Pakap, Paralemmin A kinase anchor protein in Rattus norvegicus [A0A8I5Y1X4]

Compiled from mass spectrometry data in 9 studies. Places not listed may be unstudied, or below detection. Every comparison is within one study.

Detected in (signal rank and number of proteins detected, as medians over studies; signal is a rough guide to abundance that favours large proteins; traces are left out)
- cardiomyocyte-neuron co-culture; #550 of 2500 (1 study)
- bone marrow mesenchymal stromal cells; #1200 of 7300 (1 study)
- atrial cardiomyocytes; #1000 of 4400 (1 study)
- visual cortex; #1300 of 1900 (1 study)
- liver; #2300 of 3500 (1 study)
- submandibular gland; #3000 of 4700 (1 study)
- INS-1E cells; #5800 of 10000 (1 study)

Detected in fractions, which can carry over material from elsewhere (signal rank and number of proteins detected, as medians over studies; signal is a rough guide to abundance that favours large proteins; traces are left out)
- cardiomyocytes, membranes and myofilaments; #280 of 1500 (1 study)
- INS-1E cells, nucleus; #1900 of 9300 (1 study)

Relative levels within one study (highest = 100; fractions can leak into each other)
- fractions of INS-1E cells: nucleus 100, whole 12, cytoplasm 8, membranes 6

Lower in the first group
- morphine (10 mg/kg daily, 10 days) vs saline control, in liver microsomal fraction of adult male Wistar rats: 1.7x (n=3)

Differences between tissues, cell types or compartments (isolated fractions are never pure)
- nucleus vs total lysate, in Rattus norvegicus INS-1E cells: 8.1x higher (n=3)